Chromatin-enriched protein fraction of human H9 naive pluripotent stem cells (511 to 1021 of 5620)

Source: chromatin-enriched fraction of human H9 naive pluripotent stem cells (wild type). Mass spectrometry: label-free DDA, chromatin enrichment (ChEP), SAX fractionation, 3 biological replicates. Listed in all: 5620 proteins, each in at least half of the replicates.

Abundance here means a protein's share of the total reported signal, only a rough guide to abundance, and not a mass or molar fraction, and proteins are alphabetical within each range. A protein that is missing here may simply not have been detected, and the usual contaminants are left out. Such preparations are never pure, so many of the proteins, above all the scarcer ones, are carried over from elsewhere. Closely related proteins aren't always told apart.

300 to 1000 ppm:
ABCE1 [P61221]	usual location: cytoplasm and mitochondrion
ACIN1 [Q9UKV3]	usual location: nucleus and nucleoplasm
AKAP12 [Q02952]	usual location: cytoplasm and cell cortex
AKR1A1 [P14550]	usual location: cytoplasm and cytosol
AP1B1 [Q10567]	usual location: Golgi and cytoplasmic vesicle
ARF5 [P84085]	usual location: Golgi and cytoplasm
ASNS [P08243]
B3KNC3 cDNA FLJ14222 fis, clone NT2RP3003992, highly similar to Nucleolar complex protein 2 homolog
B4DE59 cDNA FLJ60424, highly similar to Junction plakoglobin
BZW1 [Q7L1Q6]
CAD [P27708]	usual location: cytoplasm and nucleus
CALD1 [A0A140VKA0]
CAPG [P40121]	usual location: nucleus and cytoplasm
CDC5L [Q99459]	usual location: nucleus and cytoplasm
COPG2 [Q9UBF2]	usual location: cytoplasm and cytosol
CORO1C [Q9ULV4]	usual location: cell membrane and cell projection
CRIP1 [P50238]
CSTF3 [Q12996]	usual location: nucleus
CTNNA1 [P35221]	usual location: cytoplasm and cytoskeleton
CYCS [P99999]	usual location: mitochondrion
DARS1 [P14868]	usual location: cytoplasm and cytosol
DDX6 [P26196]	usual location: cytoplasm and p-body
DNAJA4 [Q8WW22]	usual location: membrane
DNMT3A [Q9Y6K1]	usual location: nucleus and chromosome
EDC4 [Q6P2E9]	usual location: cytoplasm and p-body
EIF1 [P41567]	usual location: cytoplasm
EIF3D [O15371]	usual location: cytoplasm
EIF3L [Q9Y262]	usual location: cytoplasm
EIF4G1 [Q04637]	usual location: cytoplasm and nucleus
EIF4G2 [P78344]
EIF5 [P55010]	usual location: cytoplasm
ETF1 [P62495]	usual location: cytoplasm
G3BP1 [Q13283]	usual location: cytoplasm and cytosol
GRSF1 [Q12849]	usual location: mitochondrion and cytoplasm
GRWD1 [Q9BQ67]	usual location: nucleus and nucleolus
GSPT2 [Q8IYD1]	usual location: cytoplasm
GTPBP4 [Q9BZE4]	usual location: nucleus and nucleolus
GYS1 [P13807]
H1-0 [P07305]	usual location: nucleus and chromosome
HDAC2 [Q92769]	usual location: nucleus and cytoplasm
HDGFL2 [Q7Z4V5]	usual location: nucleus and cytoplasm
HDLBP [Q00341]	usual location: cytoplasm and nucleus
HK2 [P52789]	usual location: mitochondrion and cytoplasm
IGF2BP1 [Q9NZI8]	usual location: nucleus and cytoplasm
IMMT [Q16891]	usual location: mitochondrion
KDM1A [O60341]	usual location: nucleus and chromosome
KIF2C [Q99661]	usual location: cytoplasm and cytoskeleton
KPNA4 [O00629]	usual location: cytoplasm and nucleus
KRT18 [P05783]	usual location: nucleus and cytoplasm
KTN1 [Q86UP2]	usual location: endoplasmic reticulum
LBR [Q14739]	usual location: nucleus and endoplasmic reticulum
LYAR [Q9NX58]	usual location: nucleus and nucleolus
LYPLA1 [O75608]	usual location: cytoplasm and cell membrane
MYBBP1A [Q9BQG0]	usual location: cytoplasm and nucleus
MYH14 [Q7Z406]
NAP1L4 [Q99733]	usual location: nucleus and cytoplasm
NCAPD2 [Q15021]	usual location: nucleus and cytoplasm
NOL11 [Q9H8H0]	usual location: nucleus and nucleolus
NOL6 [Q9H6R4]	usual location: nucleus and nucleolus
NOP9 [Q86U38]
NSUN2 [Q08J23]	usual location: nucleus and nucleolus
OAT [P04181]	usual location: mitochondrion
PA2G4 [Q9UQ80]	usual location: cytoplasm and nucleus
PAFAH1B2 [P68402]	usual location: cytoplasm
PCNA [P12004]	usual location: nucleus
PDHB [P11177]	usual location: mitochondrion
PDLIM1 [O00151]	usual location: cytoplasm and cytoskeleton
PFKL [P17858]	usual location: cytoplasm
PFKP [Q01813]	usual location: cytoplasm
PLAA [Q9Y263]	usual location: nucleus and cytoplasm
POLA2 [Q14181]	usual location: nucleus
POLR2C [P19387]	usual location: nucleus
PPIB [P23284]	usual location: virion and endoplasmic reticulum
PPM1G [O15355]	usual location: cytoplasm and membrane
PPP2CB [P62714]	usual location: cytoplasm and nucleus
PRIM2 [P49643]
PRMT5 [O14744]	usual location: cytoplasm and nucleus
PSMA2 [P25787]	usual location: cytoplasm and nucleus
PSMD12 [O00232]
PSMD6 [Q15008]
RAB10 [P61026]	usual location: cytoplasmic vesicle membrane and Golgi
RAD23B [P54727]	usual location: nucleus and cytoplasm
RANBP2 [P49792]	usual location: nucleus and nuclear pore complex
RAP1A [P62834]	usual location: cell membrane and cytoplasm
RBM3 [P98179]	usual location: nucleus and cytoplasm
RPA1 [P27694]	usual location: nucleus and pml body
RPL10A [P62906]	usual location: cytoplasm
RPL24 [P83731]	usual location: cytoplasm
RPL31 [P62899]	usual location: cytoplasm
RPL6 [Q02878]	usual location: cytoplasm and cytosol
RPS16 [P62249]	usual location: cytoplasm and nucleus
RPS24 [P62847]	usual location: cytoplasm and nucleus
RRS1 [Q15050]	usual location: nucleus and nucleolus
SARS1 [P49591]	usual location: cytoplasm and nucleus
SEPTIN7 [Q16181]	usual location: cytoplasm and chromosome
SF3B6 [Q9Y3B4]	usual location: nucleus
SHPK [Q9UHJ6]	usual location: cytoplasm
SLC25A5 [P05141]	usual location: mitochondrion and membrane
SMARCA4 [P51532]	usual location: nucleus
SRP9 [P49458]	usual location: cytoplasm
SRRM1 [Q8IYB3]	usual location: nucleus
SRSF11 [Q05519]	usual location: nucleus
STAG2 [Q8N3U4]	usual location: nucleus and chromosome
SUN1 [O94901]	usual location: nucleus
SYMPK [Q92797]	usual location: cytoplasm and cytoskeleton
TARS1 [P26639]	usual location: cytoplasm
TBCD [Q9BTW9]	usual location: cell junction and tight junction
THOC2 [Q8NI27]	usual location: nucleus and cytoplasm
THRAP3 [Q9Y2W1]	usual location: nucleus and nucleoplasm
TLN1 [Q9Y490]	usual location: cell projection and ruffle membrane
TOP1 [P11387]	usual location: nucleus and nucleolus
TPM4 [P67936]	usual location: cytoplasm and cytoskeleton
TRA2A [Q13595]	usual location: nucleus
TRMT112 [Q9UI30]	usual location: nucleus and nucleoplasm
TXNRD1 [Q16881]	usual location: cytoplasm and nucleus
UFM1 [P61960]	usual location: nucleus and cytoplasm
USP28 [Q96RU2]	usual location: nucleus and nucleoplasm
UTP4 [Q969X6]	usual location: nucleus and nucleolus
VPS35 [Q96QK1]	usual location: cytoplasm and membrane
WDR3 [Q9UNX4]	usual location: nucleus and nucleolus
WDR55 [Q9H6Y2]	usual location: nucleus and nucleolus

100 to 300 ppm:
AATF [Q9NY61]	usual location: nucleus and nucleolus
ABCF1 [Q8NE71]	usual location: cytoplasm and nucleus
ABRACL [Q9P1F3]
ACACA [Q13085]	usual location: cytoplasm and cytosol
ACO2 [Q99798]	usual location: mitochondrion
ACOX1 [B4DU07]
ACTL6A [O96019]	usual location: nucleus
ACTN1 [P12814]	usual location: cytoplasm and cytoskeleton
ACTR1A [P61163]	usual location: cytoplasm and cytoskeleton
ACTR2 [P61160]	usual location: cytoplasm and cytoskeleton
ACTR3 [P61158]	usual location: cytoplasm and cytoskeleton
ADH5 [P11766]	usual location: cytoplasm
ADNP [Q9H2P0]	usual location: nucleus and chromosome
ADSL [P30566]
AHNAK [Q09666]	usual location: nucleus
AIMP1 [Q12904]	usual location: nucleus and cytoplasm
AKAP17A [Q02040]	usual location: nucleus
ALDH3A2 [P51648]	usual location: microsome membrane and endoplasmic reticulum
ALDH7A1 [P49419]	usual location: cytoplasm and cytosol
ALPG [P10696]	usual location: cell membrane
ANKFY1 [Q9P2R3]	usual location: cytoplasm and endosome membrane
ANXA11 [Q6ICS0]
AP2A2 [O94973]	usual location: cell membrane and membrane
ARCN1 [P48444]	usual location: cytoplasm and Golgi
ARF1/ARF3 [P84077]	usual location: Golgi and synapse
ARHGAP1 [Q07960]	usual location: cytoplasm
ARPC2 [O15144]	usual location: cytoplasm and cytoskeleton
ASH2L [Q9UBL3]	usual location: nucleus
ATAD3B [Q5T9A4]	usual location: mitochondrion
ATP2A2 [P16615]	usual location: endoplasmic reticulum and sarcoplasmic reticulum membrane
ATP6V1A [P38606]	usual location: cytoplasm and cytosol
B2R5B6 Histone H2A
B4DN80 Peptidyl-prolyl cis-trans isomerase
B4E0X8 cDNA FLJ61021, highly similar to Far upstream element-binding protein 1
BAG6 [P46379]	usual location: cytoplasm and cytosol
BCAS2 [O75934]	usual location: nucleus and nucleolus
BCAT1 [P54687]	usual location: cytoplasm
BCLAF1 [Q9NYF8]	usual location: cytoplasm and nucleus
BMS1 [Q14692]	usual location: nucleus and nucleolus
BOLA2 [Q9H3K6]	usual location: cytoplasm and nucleus
BUB3 [O43684]	usual location: nucleus and chromosome
C1QBP [Q07021]	usual location: mitochondrion and nucleus
CAPZA1 [P52907]	usual location: cytoplasm and cytoskeleton
CAPZB [P47756]	usual location: cytoplasm and cytoskeleton
CARM1 [Q86X55]	usual location: nucleus and cytoplasm
CBX1 [P83916]	usual location: nucleus
CCAR1 [Q8IX12]	usual location: cytoplasm and perinuclear region
CD2AP [Q9Y5K6]	usual location: cytoplasm and cytoskeleton
CDC37 [Q16543]	usual location: cytoplasm
CDH1 [P12830]	usual location: cell junction and adherens junction
CDK1 [P06493]	usual location: nucleus and cytoplasm
CDV3 [Q9UKY7]	usual location: cytoplasm
CETN2 [P41208]	usual location: cytoplasm and cytoskeleton
CHCHD3 [Q9NX63]	usual location: mitochondrion and cytoplasm
CHERP [Q8IWX8]	usual location: cytoplasm and perinuclear region
CIRBP [Q14011]	usual location: nucleus and nucleoplasm
CKAP5 [Q14008]	usual location: cytoplasm and cytoskeleton
CKMT1A [P12532]	usual location: mitochondrion
CLIC4 [Q9Y696]	usual location: cytoplasm and cytoskeleton
CLK3 [P49761]	usual location: nucleus and cytoplasm
CLTA [P09496]	usual location: cytoplasmic vesicle membrane and membrane
CNN2 [Q99439]
CNN3 [Q15417]
COASY [Q13057]	usual location: cytoplasm and mitochondrion
COPB2 [P35606]	usual location: cytoplasm and cytosol
COPS3 [Q9UNS2]	usual location: cytoplasm and nucleus
CPSF1 [Q10570]	usual location: nucleus and nucleoplasm
CPSF2 [Q9P2I0]	usual location: nucleus
CPSF7 [Q8N684]	usual location: nucleus and cytoplasm
CRKL [P46109]
CRMP1 [X5DQV1]
CS [O75390]	usual location: mitochondrion
CSNK2A1/CSNK2A3 [P68400]	usual location: nucleus
CSNK2B [P67870]	usual location: nucleus
CSTF1 [Q05048]	usual location: nucleus
CSTF2 [P33240]	usual location: nucleus
CTBP1 [Q13363]	usual location: cytoplasm and nucleus
CTBP2 [P56545]	usual location: nucleus and synapse
CTNNBL1 [Q8WYA6]	usual location: nucleus and cytoplasm
CTNND1 [O60716]	usual location: cell junction and adherens junction
CUL4B [K4DI93]
DDB1 [Q16531]	usual location: cytoplasm and nucleus
DDOST [P39656]	usual location: endoplasmic reticulum
DDX10 [Q13206]	usual location: cytoplasm and nucleus
DDX20 [Q9UHI6]	usual location: cytoplasm and nucleus
DDX27 [Q96GQ7]	usual location: nucleus and nucleolus
DDX42 [Q86XP3]	usual location: cytoplasm and nucleus
DDX46 [A0A0C4DG89]
DDX50 [Q9BQ39]	usual location: nucleus and nucleolus
DDX54 [Q8TDD1]	usual location: nucleus and nucleolus
DDX55 [Q8NHQ9]	usual location: nucleus and nucleoplasm
DDX59 [Q5T1V6]	usual location: cytoplasm and nucleus
DHFR [P00374]	usual location: mitochondrion and cytoplasm
DKFZp667P1 [Q69YM5]
DLD [P09622]	usual location: mitochondrion and nucleus
DNAH3 [Q8TD57]	usual location: cytoplasm and cytoskeleton
DNAJB1 [P25685]	usual location: cytoplasm and nucleus
DNAJB6 [O75190]	usual location: cytoplasm and perinuclear region
DNAJC2 [Q99543]	usual location: nucleus and cytoplasm
DNAJC8 [O75937]	usual location: nucleus
DNTTIP2 [Q5QJE6]	usual location: nucleus and nucleolus
DOCK6 [Q96HP0]	usual location: cytoplasm and perinuclear region
DRG1 [Q9Y295]	usual location: nucleus and cytoplasm
DYNC1I2 [Q13409]	usual location: cytoplasm and cytoskeleton
DYNLL1 [P63167]	usual location: cytoplasm and cytoskeleton
DYNLL2 [Q96FJ2]	usual location: cytoplasm and cytoskeleton
EEA1 [Q15075]	usual location: cytoplasm and early endosome membrane
EIF3C/EIF3CL [Q99613]	usual location: cytoplasm
EIF3E [P60228]	usual location: cytoplasm and nucleus
EIF3F [O00303]	usual location: cytoplasm
EIF3G [O75821]	usual location: cytoplasm and nucleus
EIF5B [O60841]	usual location: cytoplasm
ENAH [Q8N8S7]	usual location: cytoplasm and cytoskeleton
ENO2 [P09104]	usual location: cytoplasm and cell membrane
ERP29 [P30040]	usual location: endoplasmic reticulum and melanosome
F11R [Q9Y624]	usual location: cell junction and tight junction
FABP3 [P05413]	usual location: cytoplasm
FARSB [Q9NSD9]	usual location: cytoplasm
FERMT2 [Q96AC1]	usual location: cytoplasm and cell cortex
FIP1L1 [Q6UN15]	usual location: nucleus
FKBP1A [P62942]	usual location: cytoplasm and cytosol
G6PD [P11413]	usual location: cytoplasm and cytosol
GAK [O14976]	usual location: cytoplasm and perinuclear region
GANAB [Q14697]	usual location: endoplasmic reticulum and Golgi
GCN1 [Q92616]	usual location: cytoplasm
GGA3 [Q9NZ52]	usual location: Golgi and endosome membrane
GLOD4 [Q9Y3E8]
GLYR1 [Q49A26]	usual location: nucleus and chromosome
GNAI2 [P04899]	usual location: cytoplasm and cytoskeleton
GNB1 [P62873]
GNL3 [A0A024R2Z6]
GRB2 [P62993]	usual location: nucleus and cytoplasm
GRPEL1 [Q9HAV7]	usual location: mitochondrion
GSPT1 [P15170]
GTF2F1 [P35269]	usual location: nucleus
GTF3C1 [Q12789]	usual location: nucleus
GTF3C4 [Q9UKN8]	usual location: nucleus
H1-2 [P16403]	usual location: nucleus and chromosome
H2AJ [Q9BTM1]	usual location: nucleus and chromosome
HACD3 [Q9P035]	usual location: endoplasmic reticulum
HADH [Q16836]	usual location: mitochondrion
HCFC1 [A6NEM2]
HDGF [P51858]	usual location: nucleus and cytoplasm
HP1BP3 [Q5SSJ5]	usual location: nucleus and chromosome
HSP90AB4P [Q58FF6]	usual location: cytoplasm
HSPA2 [P54652]	usual location: cytoplasm and cytoskeleton
HTATSF1 [O43719]	usual location: nucleus and chromosome
HYOU1 [Q9Y4L1]	usual location: endoplasmic reticulum
IARS1 [P41252]	usual location: cytoplasm and cytosol
IGBP1 [P78318]	usual location: cytoplasm
IGF2BP3 [O00425]	usual location: nucleus and cytoplasm
IGF2R [P11717]	usual location: Golgi and endosome membrane
INTS3 [Q68E01]	usual location: nucleus and cytoplasm
IPO9 [Q96P70]	usual location: cytoplasm and nucleus
IQGAP2 [Q13576]
JPT1 [Q9UK76]	usual location: nucleus and cytoplasm
JUP [P14923]	usual location: cell junction and adherens junction
KHDC1L [Q5JSQ8]
KIF5B [P33176]	usual location: cytoplasm and cytoskeleton
KLHL7 [Q8IXQ5]	usual location: nucleus and cytoplasm
KPNA3 [O00505]	usual location: cytoplasm and nucleus
KPNA6 [O60684]
KRAS [P01116]	usual location: cell membrane and endomembrane system
KRR1 [Q13601]	usual location: nucleus and nucleolus
LAMB1 [P07942]	usual location: secreted and extracellular space
LAMC1 [P11047]	usual location: secreted and extracellular space
LARP4 [Q71RC2]	usual location: cytoplasm and stress granule
LASP1 [Q14847]	usual location: cytoplasm and cell cortex
LIMK2 [P53671]	usual location: cytoplasm and cytoskeleton
LIN28A [Q9H9Z2]	usual location: cytoplasm and rough endoplasmic reticulum
LIN28B [Q6ZN17]	usual location: nucleus and nucleolus
LRIG1 [Q96JA1]	usual location: cell membrane
LTA4H [P09960]	usual location: cytoplasm
LUC7L2 [Q9Y383]	usual location: nucleus and nucleoplasm
LUC7L3 [O95232]	usual location: nucleus
LYPLA2 [O95372]	usual location: cytoplasm
MAK16 [Q9BXY0]	usual location: nucleus and nucleolus
MARS1 [P56192]	usual location: cytoplasm and cytosol
MAT2A [P31153]
MCTS1 [Q9ULC4]	usual location: cytoplasm
MDC1 [Q14676]	usual location: nucleus and chromosome
METAP1 [P53582]	usual location: cytoplasm
MKI67 [P46013]	usual location: chromosome and nucleus
MLF2 [Q15773]	usual location: cytoplasm and nucleus
MMS19 [Q96T76]	usual location: nucleus and cytoplasm
MNAT1 [P51948]	usual location: nucleus
MOB1A [Q9H8S9]
MPHOSPH10 [O00566]	usual location: nucleus and nucleolus
MPST [P25325]	usual location: cytoplasm and mitochondrion
MRE11 [P49959]	usual location: nucleus and chromosome
MRTO4 [Q9UKD2]	usual location: nucleus and nucleolus
MT1G [P13640]
MTA3 [Q9BTC8]	usual location: nucleus and cytoplasm
MTPN [P58546]	usual location: cytoplasm and nucleus
NAA15 [Q9BXJ9]	usual location: cytoplasm and nucleus
NAGK [Q9UJ70]
NCOR2 [Q9Y618]	usual location: nucleus
NELFCD [Q8IXH7]	usual location: nucleus
NHP2 [Q9NX24]	usual location: nucleus and nucleolus
NIT2 [Q9NQR4]	usual location: cytoplasm
NOC3L [Q8WTT2]	usual location: nucleus and nucleolus
NOC4L [Q9BVI4]	usual location: nucleus and nucleolus
NOL10 [Q9BSC4]	usual location: nucleus and nucleolus
NOP14 [P78316]	usual location: nucleus and nucleolus
NSFL1C [Q9UNZ2]	usual location: nucleus and Golgi
NUP107 [P57740]	usual location: nucleus and nuclear pore complex
NUP153 [P49790]	usual location: nucleus and nuclear pore complex
NUP35 [Q8NFH5]	usual location: nucleus and nuclear pore complex
NUP50 [Q9UKX7]	usual location: nucleus and nuclear pore complex
NUP98 [P52948]	usual location: nucleus and nuclear pore complex
NUTF2 [P61970]	usual location: cytoplasm and cytosol
NXF1 [Q9UBU9]	usual location: nucleus and nucleoplasm
NXN [Q6DKJ4]	usual location: cytoplasm and cytosol
OLAH [Q9NV23]	usual location: cytoplasm and cytosol
ORC2 [Q13416]	usual location: nucleus
ORC3 [Q9UBD5]	usual location: nucleus and chromosome
OSBPL8 [Q9BZF1]	usual location: endoplasmic reticulum and nucleus
OSTF1 [Q92882]	usual location: cytoplasm
P4HB [P07237]	usual location: endoplasmic reticulum and melanosome
PABPC4 [Q6IQ30]
PAK2 [Q13177]	usual location: cytoplasm and nucleus
PAPOLA [P51003]	usual location: cytoplasm and nucleus
PAPSS1 [O43252]
PARK7 [Q99497]	usual location: cell membrane and cytoplasm
PARN [O95453]	usual location: nucleus and cytoplasm
PBRM1 [Q86U86]	usual location: nucleus
PDCD6 [O75340]	usual location: endoplasmic reticulum and cytoplasmic vesicle
PDIA6 [Q15084]	usual location: endoplasmic reticulum and cell membrane
PDXK [O00764]	usual location: cytoplasm and cytosol
PELP1 [Q8IZL8]	usual location: nucleus and nucleolus
PES1 [O00541]	usual location: nucleus and nucleolus
PFDN2 [Q9UHV9]	usual location: nucleus and cytoplasm
PFDN5 [Q99471]	usual location: nucleus and cytoplasm
PHF6 [Q8IWS0]	usual location: nucleus and nucleolus
PICALM [Q13492]	usual location: cell membrane and membrane
PIN4 [Q9Y237]	usual location: nucleus and nucleolus
PLXNA1 [Q9UIW2]	usual location: cell membrane
POLD1 [P28340]	usual location: nucleus
POLR2A [P24928]	usual location: nucleus and cytoplasm
POLR2E [P19388]	usual location: nucleus and nucleolus
PPIE [Q9UNP9]	usual location: nucleus
PPIG [Q13427]	usual location: nucleus
PPIL1 [Q9Y3C6]	usual location: nucleus
PPIL4 [Q8WUA2]	usual location: nucleus
PPP1R8 [Q12972]	usual location: nucleus and cytoplasm
PPP2R2A [P63151]
PPP6R3 [Q5H9R7]	usual location: cytoplasm and nucleus
PRDX4 [Q13162]	usual location: cytoplasm and endoplasmic reticulum
PRDX5 [P30044]	usual location: mitochondrion and cytoplasm
PRKAR2A [P13861]	usual location: cytoplasm and cell membrane
PRPF3 [O43395]	usual location: nucleus
PRPF31 [Q8WWY3]	usual location: nucleus and cajal body
PRPF38A [Q8NAV1]	usual location: nucleus
PRPF4 [O43172]	usual location: nucleus
PRPF6 [O94906]	usual location: nucleus and nucleoplasm
PSMA6 [P60900]	usual location: cytoplasm and nucleus
PSMA7 [O14818]	usual location: cytoplasm and nucleus
PSMC4 [P43686]	usual location: cytoplasm and nucleus
PSMD11 [O00231]	usual location: nucleus and cytoplasm
PSMD13 [Q9UNM6]
PSMD14 [O00487]
PSMD4 [P55036]
PSME3 [P61289]	usual location: nucleus and cytoplasm
PTBP3 [O95758]
Q6TXQ4 H3L-like histone
QARS1 [P47897]	usual location: cytoplasm and cytosol
QKI [Q96PU8]	usual location: nucleus and cytoplasm
RAB11B/RAB11A [Q15907]	usual location: recycling endosome membrane and cytoplasmic vesicle
RAB5C [P51148]	usual location: cell membrane and early endosome membrane
RABEP2 [Q9H5N1]	usual location: cytoplasm and early endosome
RALY [Q9UKM9]	usual location: nucleus
RAMAC [Q9BTL3]	usual location: nucleus
RBM15 [Q96T37]	usual location: nucleus and nucleoplasm
RBM7 [J3KPD3]
RCL1 [Q9Y2P8]	usual location: nucleus and nucleolus
RECQL [P46063]	usual location: nucleus
RFC1 [P35251]	usual location: nucleus
RFC4 [P35249]	usual location: nucleus
RGPD3 [A6NKT7]
RHOA [P61586]	usual location: cell membrane and cytoplasm
RNH1 [P13489]	usual location: cytoplasm and nucleus
RNPEP [Q9H4A4]	usual location: secreted
RPA2 [P15927]	usual location: nucleus and pml body
RPF2 [Q9H7B2]	usual location: nucleus and nucleolus
RPL10 [P27635]	usual location: cytoplasm
RPL11 [P62913]	usual location: nucleus and nucleolus
RPL13 [P26373]	usual location: cytoplasm
RPL15 [P61313]	usual location: cytoplasm
RPL23 [P62829]	usual location: cytoplasm
RPL27 [P61353]	usual location: cytoplasm and cytosol
RPL30 [P62888]	usual location: cytoplasm
RPL9 [P32969]	usual location: cytoplasm
RPS12 [P25398]	usual location: cytoplasm and nucleus
RPS17 [P08708]	usual location: cytoplasm and nucleus
RPS18 [P62269]	usual location: cytoplasm
RPS19 [P39019]	usual location: cytoplasm and nucleus
RPS20 [P60866]	usual location: cytoplasm
RPS3A [P61247]	usual location: cytoplasm and nucleus
RRP12 [Q5JTH9]	usual location: nucleus and nucleolus
RRP1B [Q14684]	usual location: nucleus and nucleolus
RRP9 [O43818]	usual location: nucleus and nucleolus
RSL24D1 [Q9UHA3]	usual location: nucleus and nucleolus
S100A10 [P60903]
SAFB2 [Q14151]	usual location: cytoplasm and nucleus
SAP30BP [Q9UHR5]	usual location: nucleus
SART1 [O43290]	usual location: nucleus
SART3 [Q15020]	usual location: nucleus and nucleoplasm
SEC13 [P55735]	usual location: cytoplasmic vesicle and copii-coated vesicle membrane
SEC61B [P60468]	usual location: endoplasmic reticulum
SEH1L [Q96EE3]	usual location: chromosome and centromere
SEPHS1 [P49903]	usual location: cell membrane and nucleus
SEPTIN2 [Q15019]	usual location: cytoplasm and cytoskeleton
SEPTIN9 [Q9UHD8]	usual location: cytoplasm and cytoskeleton
SF3A2 [Q15428]	usual location: nucleus
SHMT2 [P34897]	usual location: mitochondrion and cytoplasm
SIN3A [Q96ST3]	usual location: nucleus and nucleolus
SKP1 [P63208]
SMARCAD1 [Q9H4L7]	usual location: nucleus and chromosome
SMARCD1 [Q96GM5]	usual location: nucleus
SMC3 [Q9UQE7]	usual location: nucleus and chromosome
SNRPA1 [P09661]	usual location: nucleus
SNRPB2 [P08579]	usual location: nucleus
SNRPD2 [P62316]	usual location: cytoplasm and cytosol
SNRPG/SNRPGP15 [P62308]	usual location: cytoplasm and cytosol
SON [P18583]	usual location: nucleus
SPAG7 [O75391]	usual location: nucleus
SPIN1 [Q9Y657]	usual location: nucleus and nucleolus
SRSF6 [Q13247]	usual location: nucleus
SRSF9 [Q13242]	usual location: nucleus
SSBP1 [Q04837]	usual location: mitochondrion
STRBP [Q96SI9]	usual location: cytoplasm
SUGT1 [Q9Y2Z0]	usual location: cytoplasm and nucleus
SUMO1 [P63165]	usual location: nucleus and cytoplasm
SUMO2 [P61956]	usual location: nucleus and pml body
SUPT5H [O00267]	usual location: nucleus
SUPV3L1 [Q8IYB8]	usual location: nucleus and mitochondrion
TALDO1 [P37837]	usual location: nucleus and cytoplasm
TBC1D23 [Q9NUY8]	usual location: Golgi and cytoplasmic vesicle
TBCE [Q15813]	usual location: cytoplasm and cytoskeleton
TBL3 [Q12788]	usual location: nucleus and nucleolus
TCERG1 [O14776]	usual location: nucleus
TCOF1 [Q13428]	usual location: nucleus and nucleolus
TEX10 [Q9NXF1]	usual location: nucleus and nucleoplasm
THADA [Q6YHU6]
THOC3 [Q96J01]	usual location: nucleus
THOC5 [Q13769]	usual location: nucleus and cytoplasm
THOC6 [Q86W42]	usual location: nucleus
TIMELESS [Q9UNS1]	usual location: nucleus and chromosome
TJP2 [Q9UDY2]	usual location: cell junction and adherens junction
TMF1 [P82094]	usual location: cytoplasm and nucleus
TOMM70 [O94826]	usual location: mitochondrion
TPT1 [P13693]	usual location: cytoplasm
TSR1 [Q2NL82]	usual location: nucleus and nucleolus
TTC27 [Q6P3X3]
TXNDC17 [Q9BRA2]	usual location: cytoplasm
TXNL1 [O43396]	usual location: cytoplasm and nucleus
U2SURP [O15042]	usual location: nucleus
UBA2 [Q9UBT2]	usual location: cytoplasm and nucleus
UBAP2L [Q14157]	usual location: nucleus and chromosome
UBE2M [P61081]
UBTF [P17480]	usual location: nucleus and nucleolus
UBXN1 [Q04323]	usual location: cytoplasm
UCHL3 [P15374]	usual location: cytoplasm
UMPS [P11172]
UNC45A [Q9H3U1]	usual location: cytoplasm and perinuclear region
UPF1 [Q92900]	usual location: cytoplasm and p-body
UPP1 [Q16831]
URB1 [O60287]	usual location: nucleus and nucleolus
USP11 [P51784]	usual location: nucleus and cytoplasm
USP34 [Q70CQ2]
USP39 [Q53GS9]	usual location: nucleus
UTP15 [Q8TED0]	usual location: nucleus and nucleolus
UTP20 [O75691]	usual location: nucleus and nucleolus
UTP3 [Q9NQZ2]	usual location: nucleus and nucleolus
VAT1 [Q99536]	usual location: cytoplasm and mitochondrion
VRK1 [Q99986]	usual location: nucleus and cytoplasm
VTA1 [Q9NP79]	usual location: cytoplasm and endosome membrane
WASL [O00401]	usual location: cytoplasm and cytoskeleton
WDR18 [Q9BV38]	usual location: nucleus and nucleolus
WDR43 [Q15061]	usual location: nucleus and nucleolus
WDR5 [P61964]	usual location: nucleus
WDR75 [Q8IWA0]	usual location: nucleus and nucleolus
WDR82 [Q6UXN9]	usual location: nucleus and chromosome
WTAP [Q15007]	usual location: nucleus and nucleoplasm
XPO7 [Q9UIA9]	usual location: cytoplasm and nucleus
XPOT [O43592]	usual location: nucleus and cytoplasm
YBX3 [P16989]	usual location: cytoplasm and nucleus
YWHAB [P31946]	usual location: cytoplasm and melanosome
ZRANB2 [O95218]	usual location: nucleus
ZYX [Q15942]	usual location: cytoplasm and cytoskeleton